## Large ribosomal subunit protein eL6y (RPL6B) in Arabidopsis thaliana [Q9C9C6]

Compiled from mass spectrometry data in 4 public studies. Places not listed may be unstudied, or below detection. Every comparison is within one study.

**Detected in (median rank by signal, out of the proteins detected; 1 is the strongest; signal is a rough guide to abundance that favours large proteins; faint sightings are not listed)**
  seed — #320 of 1400 (1 study)
  whole plant — #3600 of 10000 (1 study)

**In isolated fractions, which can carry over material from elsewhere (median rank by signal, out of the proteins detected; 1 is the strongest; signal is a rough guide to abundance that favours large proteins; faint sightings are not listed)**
  cotyledon, soluble fraction — #160 of 1800 (1 study)

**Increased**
  seeds of Arabidopsis thaliana Col-0 | 26 h vs 6 h after imbibition | 2-fold (n=3)

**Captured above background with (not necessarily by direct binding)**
  immunoprecipitates from total extracts of Arabidopsis thaliana seedlings | RPL18 pull-down vs Col-0 control | quantified only in RPL18 IP (n=2)